**Zea mays Glutathione S-transferase 1 (GST1)**

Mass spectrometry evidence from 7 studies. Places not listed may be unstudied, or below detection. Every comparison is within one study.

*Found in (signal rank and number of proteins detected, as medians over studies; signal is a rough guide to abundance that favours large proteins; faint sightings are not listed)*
* callus — rank 270 of 1400 (1 study)
* root — rank 440 of 1000 (4 studies, 100 to 1300)
* embryo — rank 810 of 1700 (1 study)

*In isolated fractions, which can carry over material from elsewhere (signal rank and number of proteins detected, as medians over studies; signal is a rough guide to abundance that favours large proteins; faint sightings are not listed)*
* root apoplast, apoplastic fluid — rank 33 of 1200 (1 study)

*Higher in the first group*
* callus induced from immature embryo (one month) vs immature embryo, in callus induced in culture from immature zygotic embryos of maize Tuxpeño VS-535 vs immature zygotic embryos of maize Tuxpeño VS-535: 3.4-fold (n=3)
* mature embryo vs immature embryo, in mature zygotic embryos of maize Tuxpeño VS-535 vs immature zygotic embryos of maize Tuxpeño VS-535: 1.9-fold (n=3)
* PEG osmotic stress vs control in tolerant line, in leaves of popcorn maize seedlings of the osmotic-tolerant inbred line 1824-2: 51-fold (n=3)

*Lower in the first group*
* Herbaspirillum seropedicae HRC54 inoculation vs uninoculated, in roots of maize seedlings (var. Dekalb 7815) grown in CaCl2 solution: quantified only in control (n=3)